Homo sapiens Zinc finger and BTB domain-containing protein 49 (ZBTB49)

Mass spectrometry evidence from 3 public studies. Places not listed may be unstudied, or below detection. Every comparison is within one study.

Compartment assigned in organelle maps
nucleus: NCI-H1975 cells, NCI-H2009 cells

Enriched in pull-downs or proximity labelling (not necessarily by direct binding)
anti-FLAG/STREP affinity purifications from human HEK293T cells | FLAG-STREP-Elongin-C/MYC-Elongin-B pull-down vs FLAG-STREP empty vector pull-down | quantified only in Elongin-C bait (n=3)

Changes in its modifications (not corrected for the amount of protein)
S180 phosphorylation (Q6ZSB9): human MIA PaCa-2 cells | 10% serum (10 min) vs untreated | 25x lower (n=4)
S729 phosphorylation (Q6ZSB9): human DLD-1 cells | 10% serum (10 min) vs untreated | 2.2x lower (n=4)